NCL – Nucleolin, Gallus gallus [P15771]

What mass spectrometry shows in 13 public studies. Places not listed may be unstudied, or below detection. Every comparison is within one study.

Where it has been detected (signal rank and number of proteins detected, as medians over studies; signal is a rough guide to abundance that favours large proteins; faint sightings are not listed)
  DT40 cells — no. 21 of 5100 (2 studies, 18 to 24)
  bursa of Fabricius (Gallus gallus with Reticuloendotheliosis virus) — no. 22 of 5600 (1 study)
  chondrogenic micromass culture — no. 38 of 5900 (1 study)
  midbrain — no. 80 of 5800 (1 study)
  DF-1 cells (Gallus gallus with Infectious bursal disease virus) — no. 57 of 2900 (1 study)
  embryonic fibroblasts — no. 54 of 2300 (1 study)
  DF-1 cells — no. 67 of 2800 (1 study)
  brain — no. 140 of 6300 (1 study)
  skeletal muscle — no. 71 of 1000 (1 study)
  liver — no. 200 of 3300 (2 studies, 80 to 320)
  breast muscle — no. 810 of 1300 (1 study)

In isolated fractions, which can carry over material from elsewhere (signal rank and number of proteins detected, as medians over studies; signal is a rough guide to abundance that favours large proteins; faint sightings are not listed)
  DT40 cells, chromatin — no. 10 of 4200 (1 study)

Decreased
  chondrogenic micromass cultures from chicken embryonic limb bud chondroprogenitor cells | day 6 vs day 1 of chondrogenic culture | 1.6-fold (n=3)

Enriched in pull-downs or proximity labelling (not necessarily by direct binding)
  pull-downs of centriolar satellites from sucrose gradient fractions of chicken DT40 cells expressing PCM1-GFP | anti-GFP pull-down of PCM1-GFP vs IgG control pull-down | 3.6-fold (n=5)

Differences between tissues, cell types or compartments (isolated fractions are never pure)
  Gallus gallus embryo cells | migrasomes (collagen) vs cell body | 3-fold lower (n=3)
  Gallus gallus embryo cells | migrasomes (trypsin) vs cell body | 3.1-fold lower (n=2)

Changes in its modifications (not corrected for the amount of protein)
  S32+S33 phosphorylation (P15771): chicken embryos (blastoderm) | 4 h incubation at 37.8 °C vs diapause | 1.6-fold higher (n=3)
  S534 phosphorylation (P15771): chicken embryos (blastoderm) | diapause (cold storage at 16 °C for about a week) vs fresh | 1.4-fold lower (n=3)
  S534 phosphorylation (P15771): chicken embryos (blastoderm) | 4 h incubation at 37.8 °C vs diapause | 1.7-fold higher (n=3)
  S94 phosphorylation (P15771): chicken embryos (blastoderm) | cold storage at 16 °C for 1 day vs fresh | 2-fold lower (n=3)
  S94 phosphorylation (P15771): chicken embryos (blastoderm) | diapause (cold storage at 16 °C for about a week) vs fresh | 2.2-fold lower (n=3)
  S94 phosphorylation (P15771): chicken embryos (blastoderm) | 4 h incubation at 37.8 °C vs diapause | 2.8-fold higher (n=3)
  T85 phosphorylation (P15771): chicken embryos (blastoderm) | 4 h incubation at 37.8 °C vs diapause | 1.4-fold lower (n=3)